== HNRNPK (Heterogeneous nuclear ribonucleoprotein K), Equus caballus [F6Q4Q1] ==

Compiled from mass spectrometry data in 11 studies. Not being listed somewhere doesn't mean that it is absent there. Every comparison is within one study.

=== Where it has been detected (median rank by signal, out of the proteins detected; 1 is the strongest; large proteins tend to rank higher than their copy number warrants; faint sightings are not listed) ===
- endometrium [#50 of 2000 (1 study)]
- myofibroblasts [#100 of 3200 (1 study)]
- common digital extensor tendon [#150 of 3800 (1 study)]
- superficial digital flexor tendon [#170 of 4600 (1 study)]
- deep digital flexor tendon [#180 of 3900 (1 study)]
- yolk sac fluid [#97 of 660 (1 study)]
- synovial fluid [#100 of 670 (1 study)]
- articular cartilage [#210 of 3000 (1 study)]
- right ventricle [#360 of 4600 (1 study)]
- dental pulp [#160 of 880 (1 study)]
- left atrium [#490 of 3100 (3 studies, 370 to 970)]
- left ventricle [#750 of 3600 (2 studies, 380 to 1100)]
- right atrium [#780 of 3900 (2 studies, 370 to 1200)]

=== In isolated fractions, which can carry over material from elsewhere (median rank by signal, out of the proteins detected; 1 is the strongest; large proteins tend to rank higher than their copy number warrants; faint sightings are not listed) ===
- superficial digital flexor tendon, interfascicular matrix [#77 of 370 (1 study)]